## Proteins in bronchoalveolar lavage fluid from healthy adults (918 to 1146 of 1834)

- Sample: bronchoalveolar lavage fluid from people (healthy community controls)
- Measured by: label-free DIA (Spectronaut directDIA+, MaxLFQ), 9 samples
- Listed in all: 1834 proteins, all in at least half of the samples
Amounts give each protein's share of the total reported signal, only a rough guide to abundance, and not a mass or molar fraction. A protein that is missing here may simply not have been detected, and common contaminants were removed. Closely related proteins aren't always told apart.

- Apolipoprotein A-IV (APOA4) [P06727] [9.6 ppm]
- Lymphocyte-specific protein 1 (LSP1) [P33241] [9.6 ppm]
- Solute carrier family 25 member 3 (SLC25A3) [Q00325] [9.6 ppm]
- Spermine synthase (SMS) [P52788] [9.6 ppm]
- Prominin-1 (PROM1) [O43490] [9.6 ppm]
- Nucleophosmin (NPM1) [P06748] [9.6 ppm]
- Far upstream element-binding protein 1 (FUBP1) [Q96AE4] [9.5 ppm]
- Serine/threonine-protein phosphatase PP1-alpha catalytic subunit (PPP1CA) [P62136] [9.5 ppm]
- Coatomer subunit zeta-1 (COPZ1) [P61923] [9.5 ppm]
- Platelet endothelial cell adhesion molecule (PECAM1) [P16284] [9.5 ppm]
- Threonine--tRNA ligase 1, cytoplasmic (TARS1) [P26639] [9.5 ppm]
- ICOS ligand (ICOSLG) [O75144] [9.5 ppm]
- Chloride intracellular channel protein 5 (CLIC5) [Q9NZA1] [9.5 ppm]
- Protein SGT1 homolog (SUGT1) [Q9Y2Z0] [9.4 ppm]
- Retinal rod rhodopsin-sensitive cGMP 3',5'-cyclic phosphodiesterase subunit delta (PDE6D) [O43924] [9.4 ppm]
- Calponin-3 (CNN3) [Q15417] [9.4 ppm]
- D-dopachrome decarboxylase (DDT) [P30046] [9.4 ppm]
- Small ribosomal subunit protein uS3 (RPS3) [P23396] [9.4 ppm]
- Guanylate kinase (GUK1) [Q16774] [9.4 ppm]
- Fas apoptotic inhibitory molecule 1 (FAIM) [Q9NVQ4] [9.4 ppm]
- Glyoxylate reductase/hydroxypyruvate reductase (GRHPR) [Q9UBQ7] [9.4 ppm]
- Tyrosine-protein phosphatase non-receptor type substrate 1 (SIRPA) [P78324] [9.4 ppm]
- Dihydrolipoyllysine-residue succinyltransferase component of 2-oxoglutarate dehydrogenase complex, mitochondrial (DLST) [P36957] [9.4 ppm]
- Kinesin-1 heavy chain (KIF5B) [P33176] [9.4 ppm]
- Protein S100-A14 (S100A14) [Q9HCY8] [9.3 ppm]
- Cathepsin G (CTSG) [P08311] [9.3 ppm]
- Arf-GAP with coiled-coil, ANK repeat and PH domain-containing protein 1 (ACAP1) [Q15027] [9.3 ppm]
- Nardilysin (NRDC) [O43847] [9.3 ppm]
- Pyridoxal kinase (PDXK) [O00764] [9.3 ppm]
- Sorting nexin-12 (SNX12) [Q9UMY4] [9.3 ppm]
- 1-phosphatidylinositol 4,5-bisphosphate phosphodiesterase beta-2 (PLCB2) [Q00722] [9.3 ppm]
- Non-selective voltage-gated ion channel VDAC2 (VDAC2) [P45880] [9.3 ppm]
- BRO1 domain-containing protein BROX (BROX) [Q5VW32] [9.2 ppm]
- Glutathione S-transferase Mu 1 (GSTM1) [P09488] [9.2 ppm]
- Heterogeneous nuclear ribonucleoprotein H (HNRNPH1) [P31943] [9.2 ppm]
- SEC23-interacting protein (SEC23IP) [Q9Y6Y8] [9.2 ppm]
- Ras-related protein Rab-2A (RAB2A) [P61019] [9.2 ppm]
- Src substrate cortactin (CTTN) [Q14247] [9.2 ppm]
- Elongin-B (ELOB) [Q15370] [9.2 ppm]
- Beta-galactoside alpha-2,6-sialyltransferase 1 (ST6GAL1) [P15907] [9.1 ppm]
- Adenylate kinase 2, mitochondrial (AK2) [P54819] [9.1 ppm]
- BAR/IMD domain-containing adapter protein 2 (BAIAP2) [Q9UQB8] [9.1 ppm]
- Diphosphomevalonate decarboxylase (MVD) [P53602] [9.1 ppm]
- Cell adhesion molecule 1 (CADM1) [Q9BY67] [9.1 ppm]
- Protein PBDC1 (PBDC1) [Q9BVG4] [9 ppm]
- Abl interactor 1 (ABI1) [Q8IZP0] [9 ppm]
- Glucosamine-6-phosphate deaminase 1 (GNPDA1) [P46926] [9 ppm]
- Small nuclear ribonucleoprotein Sm D3 (SNRPD3) [P62318] [9 ppm]
- Glutathione S-transferase Mu 3 (GSTM3) [P21266] [9 ppm]
- Tax1-binding protein 3 (TAX1BP3) [O14907] [8.9 ppm]
- 26S proteasome non-ATPase regulatory subunit 6 (PSMD6) [Q15008] [8.9 ppm]
- Peptidyl-prolyl cis-trans isomerase H (PPIH) [O43447] [8.9 ppm]
- Pregnancy zone protein (PZP) [P20742] [8.9 ppm]
- Glucose 1,6-bisphosphate synthase (PGM2L1) [Q6PCE3] [8.9 ppm]
- Cell adhesion molecule CEACAM6 (CEACAM6) [P40199] [8.9 ppm]
- Cysteine and histidine-rich domain-containing protein 1 (CHORDC1) [Q9UHD1] [8.9 ppm]
- Protein phosphatase 1B (PPM1B) [O75688] [8.9 ppm]
- Glutathione S-transferase theta-1 (GSTT1) [P30711] [8.8 ppm]
- 26S proteasome non-ATPase regulatory subunit 14 (PSMD14) [O00487] [8.8 ppm]
- Disintegrin and metalloproteinase domain-containing protein 10 (ADAM10) [O14672] [8.8 ppm]
- Procathepsin L (CTSL) [P07711] [8.8 ppm]
- COP9 signalosome complex subunit 5 (COPS5) [Q92905] [8.8 ppm]
- GMP reductase 2 (GMPR2) [Q9P2T1] [8.8 ppm]
- CD2-associated protein (CD2AP) [Q9Y5K6] [8.8 ppm]
- Cytosolic 5'-nucleotidase 3A (NT5C3A) [Q9H0P0] [8.8 ppm]
- N-acetylglucosamine-6-sulfatase (GNS) [P15586] [8.8 ppm]
- Aspartate--tRNA ligase, cytoplasmic (DARS1) [P14868] [8.8 ppm]
- Phospholipid scramblase 1 (PLSCR1) [O15162] [8.8 ppm]
- Beta-1,4-galactosyltransferase 1 (B4GALT1) [P15291] [8.7 ppm]
- Platelet-activating factor acetylhydrolase IB subunit alpha1 (PAFAH1B3) [Q15102] [8.7 ppm]
- Endoribonuclease LACTB2 (LACTB2) [Q53H82] [8.7 ppm]
- Aminoacyl tRNA synthase complex-interacting multifunctional protein 1 (AIMP1) [Q12904] [8.7 ppm]
- Immunoglobulin superfamily member 2 (CD101) [Q93033] [8.7 ppm]
- Serpin B5 (SERPINB5) [P36952] [8.7 ppm]
- Alanine--tRNA ligase, cytoplasmic (AARS1) [P49588] [8.7 ppm]
- Proteasome subunit beta type-5 (PSMB5) [P28074] [8.6 ppm]
- 26S proteasome non-ATPase regulatory subunit 9 (PSMD9) [O00233] [8.6 ppm]
- Proteasome activator complex subunit 2 (PSME2) [Q9UL46] [8.6 ppm]
- 26S proteasome non-ATPase regulatory subunit 1 (PSMD1) [Q99460] [8.6 ppm]
- Aminopeptidase N (ANPEP) [P15144] [8.6 ppm]
- Eukaryotic translation initiation factor 3 subunit A (EIF3A) [Q14152] [8.6 ppm]
- Putative heat shock protein HSP 90-beta 2 (HSP90AB2P) [Q58FF8] [8.5 ppm]
- Voltage-gated potassium channel subunit beta-2 (KCNAB2) [Q13303] [8.5 ppm]
- Glutamate--cysteine ligase regulatory subunit (GCLM) [P48507] [8.5 ppm]
- Rho GTPase-activating protein 18 (ARHGAP18) [Q8N392] [8.5 ppm]
- Lysine--tRNA ligase (KARS1) [Q15046] [8.4 ppm]
- Calponin-2 (CNN2) [Q99439] [8.4 ppm]
- Deoxyribonuclease-2-alpha (DNASE2) [O00115] [8.4 ppm]
- Aquaporin-5 (AQP5) [P55064] [8.4 ppm]
- Ubiquitin carboxyl-terminal hydrolase isozyme L3 (UCHL3) [P15374] [8.4 ppm]
- V-type proton ATPase subunit C 1 (ATP6V1C1) [P21283] [8.4 ppm]
- Epidermal growth factor receptor kinase substrate 8 (EPS8) [Q12929] [8.4 ppm]
- Azurocidin (AZU1) [P20160] [8.3 ppm]
- Spectrin alpha chain, erythrocytic 1 (SPTA1) [P02549] [8.3 ppm]
- Hepatocyte growth factor activator serine protease (HGFAC) [Q04756] [8.2 ppm]
- RuvB-like 1 (RUVBL1) [Q9Y265] [8.2 ppm]
- Desmoglein-2 (DSG2) [Q14126] [8.2 ppm]
- NHL repeat-containing protein 2 (NHLRC2) [Q8NBF2] [8.1 ppm]
- Thioredoxin domain-containing protein 5 (TXNDC5) [Q8NBS9] [8.1 ppm]
- Vacuolar protein sorting-associated protein 35 (VPS35) [Q96QK1] [8.1 ppm]
- Serine/arginine-rich splicing factor 2 (SRSF2) [Q01130] [8.1 ppm]
- HLA class II histocompatibility antigen, DQ beta 1 chain (HLA-DQB1) [P01920] [8.1 ppm]
- Geranylgeranyl transferase type-2 subunit alpha (RABGGTA) [Q92696] [8.1 ppm]
- Pyridoxal phosphate homeostasis protein (PLPBP) [O94903] [8.1 ppm]
- Glycogen phosphorylase, liver form (PYGL) [P06737] [8 ppm]
- EH domain-containing protein 4 (EHD4) [Q9H223] [8 ppm]
- Tyrosine--tRNA ligase, cytoplasmic (YARS1) [P54577] [8 ppm]
- DnaJ homolog subfamily A member 1 (DNAJA1) [P31689] [8 ppm]
- Ribonucleoside-diphosphate reductase subunit M2 B (RRM2B) [Q7LG56] [7.9 ppm]
- Protein FAM3C (FAM3C) [Q92520] [7.9 ppm]
- NIF3-like protein 1 (NIF3L1) [Q9GZT8] [7.9 ppm]
- Mitochondrial fission 1 protein (FIS1) [Q9Y3D6] [7.9 ppm]
- Dynactin subunit 1 (DCTN1) [Q14203] [7.9 ppm]
- Glutathione peroxidase 2 (GPX2) [P18283] [7.8 ppm]
- Calcium and integrin-binding protein 1 (CIB1) [Q99828] [7.8 ppm]
- Protein FAM3D (FAM3D) [Q96BQ1] [7.8 ppm]
- 5'-deoxynucleotidase HDDC2 (HDDC2) [Q7Z4H3] [7.8 ppm]
- Lupus La protein (SSB) [P05455] [7.8 ppm]
- Coatomer subunit epsilon (COPE) [O14579] [7.8 ppm]
- Nascent polypeptide-associated complex subunit alpha, muscle-specific form (NACA) [E9PAV3] [7.8 ppm]
- Twinfilin-1 (TWF1) [Q12792] [7.8 ppm]
- Pleckstrin (PLEK) [P08567] [7.8 ppm]
- Thrombospondin-1 (THBS1) [P07996] [7.8 ppm]
- COP9 signalosome complex subunit 1 (GPS1) [Q13098] [7.7 ppm]
- Placenta-specific gene 8 protein (PLAC8) [Q9NZF1] [7.7 ppm]
- T-complex protein 1 subunit epsilon (CCT5) [P48643] [7.7 ppm]
- Guanine nucleotide-binding protein G(I)/G(S)/G(O) subunit gamma-12 (GNG12) [Q9UBI6] [7.7 ppm]
- V-type proton ATPase catalytic subunit A (ATP6V1A) [P38606] [7.7 ppm]
- Myotrophin (MTPN) [P58546] [7.7 ppm]
- Galectin-7 (LGALS7) [P47929] [7.7 ppm]
- CAP-Gly domain-containing linker protein 1 (CLIP1) [P30622] [7.6 ppm]
- Extended synaptotagmin-1 (ESYT1) [Q9BSJ8] [7.6 ppm]
- Plasma serine protease inhibitor (SERPINA5) [P05154] [7.6 ppm]
- Fatty acid synthase (FASN) [P49327] [7.6 ppm]
- Sulfotransferase 1A1 (SULT1A1) [P50225] [7.6 ppm]
- Sepiapterin reductase (SPR) [P35270] [7.5 ppm]
- Adenosine kinase (ADK) [P55263] [7.5 ppm]
- Peroxisomal multifunctional enzyme type 2 (HSD17B4) [P51659] [7.5 ppm]
- Alpha-soluble NSF attachment protein (NAPA) [P54920] [7.5 ppm]
- Protein CutA (CUTA) [O60888] [7.5 ppm]
- Protein DDI1 homolog 2 (DDI2) [Q5TDH0] [7.5 ppm]
- L-xylulose reductase (DCXR) [Q7Z4W1] [7.5 ppm]
- Phosphoserine phosphatase (PSPH) [P78330] [7.5 ppm]
- Arginine--tRNA ligase, cytoplasmic (RARS1) [P54136] [7.4 ppm]
- Keratin, type I cytoskeletal 18 (KRT18) [P05783] [7.4 ppm]
- 55 kDa erythrocyte membrane protein (MPP1) [Q00013] [7.4 ppm]
- Caspase-1 (CASP1) [P29466] [7.4 ppm]
- Alpha-N-acetylgalactosaminidase (NAGA) [P17050] [7.4 ppm]
- Protein farnesyltransferase/geranylgeranyltransferase type-1 subunit alpha (FNTA) [P49354] [7.4 ppm]
- Trifunctional enzyme subunit beta, mitochondrial (HADHB) [P55084] [7.4 ppm]
- 26S proteasome non-ATPase regulatory subunit 2 (PSMD2) [Q13200] [7.4 ppm]
- Immunoglobulin kappa variable 1D-8 (IGKV1D-8) [A0A087WSZ0] [7.4 ppm]
- FRAS1-related extracellular matrix protein 2 (FREM2) [Q5SZK8] [7.3 ppm]
- Coagulation factor X (F10) [P00742] [7.3 ppm]
- Tubulin polymerization-promoting protein (TPPP) [O94811] [7.3 ppm]
- Apolipoprotein(a) (LPA) [P08519] [7.3 ppm]
- Chromobox protein homolog 3 (CBX3) [Q13185] [7.3 ppm]
- Eukaryotic translation initiation factor 2 subunit 1 (EIF2S1) [P05198] [7.3 ppm]
- Isochorismatase domain-containing protein 1 (ISOC1) [Q96CN7] [7.3 ppm]
- Protein DPCD (DPCD) [Q9BVM2] [7.3 ppm]
- Protein NDRG2 (NDRG2) [Q9UN36] [7.3 ppm]
- Replication protein A 70 kDa DNA-binding subunit (RPA1) [P27694] [7.3 ppm]
- Ras-related protein Rab-10 (RAB10) [P61026] [7.3 ppm]
- Endothelial cell-selective adhesion molecule (ESAM) [Q96AP7] [7.3 ppm]
- Endothelial protein C receptor (PROCR) [Q9UNN8] [7.2 ppm]
- Putative phospholipase B-like 2 (PLBD2) [Q8NHP8] [7.2 ppm]
- Hepatocyte growth factor-like protein (MST1) [P26927] [7.2 ppm]
- Nucleobindin-2 (NUCB2) [P80303] [7.2 ppm]
- Epoxide hydrolase 1 (EPHX1) [P07099] [7.2 ppm]
- Cytochrome c (CYCS) [P99999] [7.2 ppm]
- Fibulin-5 (FBLN5) [Q9UBX5] [7.2 ppm]
- Neutrophil cytosol factor 2 (NCF2) [P19878] [7.2 ppm]
- Small nuclear ribonucleoprotein Sm D1 (SNRPD1) [P62314] [7.2 ppm]
- Polyunsaturated fatty acid 5-lipoxygenase (ALOX5) [P09917] [7.2 ppm]
- Phosphatidylinositol-glycan-specific phospholipase D (GPLD1) [P80108] [7.2 ppm]
- Synaptosomal-associated protein 23 (SNAP23) [O00161] [7.1 ppm]
- 26S proteasome regulatory subunit 8 (PSMC5) [P62195] [7.1 ppm]
- AP-2 complex subunit beta (AP2B1) [P63010] [7.1 ppm]
- Multivesicular body subunit 12A (MVB12A) [Q96EY5] [7.1 ppm]
- Serine/threonine-protein phosphatase 2A 65 kDa regulatory subunit A alpha isoform (PPP2R1A) [P30153] [7.1 ppm]
- Peptidyl-prolyl cis-trans isomerase FKBP3 (FKBP3) [Q00688] [7.1 ppm]
- S-adenosylmethionine synthase isoform type-2 (MAT2A) [P31153] [7.1 ppm]
- NSFL1 cofactor p47 (NSFL1C) [Q9UNZ2] [7 ppm]
- Keratin, type II cytoskeletal 7 (KRT7) [P08729] [7 ppm]
- Mannose-1-phosphate guanylyltransferase catalytic subunit beta (GMPPB) [Q9Y5P6] [7 ppm]
- Malignant T-cell-amplified sequence 1 (MCTS1) [Q9ULC4] [7 ppm]
- Protein arginine N-methyltransferase 5 (PRMT5) [O14744] [7 ppm]
- C4b-binding protein beta chain (C4BPB) [P20851] [7 ppm]
- Grancalcin (GCA) [P28676] [7 ppm]
- Poly(U)-binding-splicing factor PUF60 (PUF60) [Q9UHX1] [7 ppm]
- Immunoglobulin lambda variable 3-1 (IGLV3-1) [P01715] [6.9 ppm]
- Bone marrow proteoglycan (PRG2) [P13727] [6.9 ppm]
- Cytochrome c oxidase subunit 4 isoform 1, mitochondrial (COX4I1) [P13073] [6.9 ppm]
- Transgelin (TAGLN) [Q01995] [6.8 ppm]
- Oligoribonuclease, mitochondrial (REXO2) [Q9Y3B8] [6.8 ppm]
- Rho GTPase-activating protein 1 (ARHGAP1) [Q07960] [6.8 ppm]
- Phosphoribosylformylglycinamidine synthase (PFAS) [O15067] [6.8 ppm]
- Integrin alpha-L (ITGAL) [P20701] [6.8 ppm]
- Methylosome protein WDR77 (WDR77) [Q9BQA1] [6.8 ppm]
- Cation-independent mannose-6-phosphate receptor (IGF2R) [P11717] [6.8 ppm]
- Sorting nexin-1 (SNX1) [Q13596] [6.8 ppm]
- Protein RCC2 (RCC2) [Q9P258] [6.8 ppm]
- Bis(5'-nucleosyl)-tetraphosphatase [asymmetrical] (NUDT2) [P50583] [6.8 ppm]
- Cullin-associated NEDD8-dissociated protein 1 (CAND1) [Q86VP6] [6.8 ppm]
- ATP-dependent 6-phosphofructokinase, liver type (PFKL) [P17858] [6.8 ppm]
- ADP-ribosylation factor 4 (ARF4) [P18085] [6.8 ppm]
- Adenylosuccinate synthetase isozyme 2 (ADSS2) [P30520] [6.7 ppm]
- 5'-nucleotidase domain-containing protein 1 (NT5DC1) [Q5TFE4] [6.7 ppm]
- Nicastrin (NCSTN) [Q92542] [6.7 ppm]
- Prenylcysteine oxidase 1 (PCYOX1) [Q9UHG3] [6.7 ppm]
- Isoamyl acetate-hydrolyzing esterase 1 homolog (IAH1) [Q2TAA2] [6.7 ppm]
- 60 kDa heat shock protein, mitochondrial (HSPD1) [P10809] [6.7 ppm]
- NEDD8-activating enzyme E1 regulatory subunit (NAE1) [Q13564] [6.7 ppm]
- C-C motif chemokine 18 (CCL18) [P55774] [6.7 ppm]
- Protein diaphanous homolog 1 (DIAPH1) [O60610] [6.7 ppm]
- Integrin alpha-5 (ITGA5) [P08648] [6.7 ppm]
- Agrin (AGRN) [O00468] [6.7 ppm]
- Plakophilin-1 (PKP1) [Q13835] [6.7 ppm]
- Tyrosine-protein kinase Lyn (LYN) [P07948] [6.7 ppm]
- Heterogeneous nuclear ribonucleoprotein A/B (HNRNPAB) [Q99729] [6.7 ppm]
- Gamma-glutamyl hydrolase (GGH) [Q92820] [6.7 ppm]
- Pro-interleukin-16 (IL16) [Q14005] [6.7 ppm]
- Phenylalanine--tRNA ligase alpha subunit (FARSA) [Q9Y285] [6.6 ppm]
- Exportin-2 (CSE1L) [P55060] [6.6 ppm]
- Solute carrier family 15 member 2 (SLC15A2) [Q16348] [6.6 ppm]
- Sorting nexin-2 (SNX2) [O60749] [6.6 ppm]
- Uroporphyrinogen decarboxylase (UROD) [P06132] [6.6 ppm]
- NADPH--cytochrome P450 reductase (POR) [P16435] [6.5 ppm]
- Signal transducer and activator of transcription 3 (STAT3) [P40763] [6.5 ppm]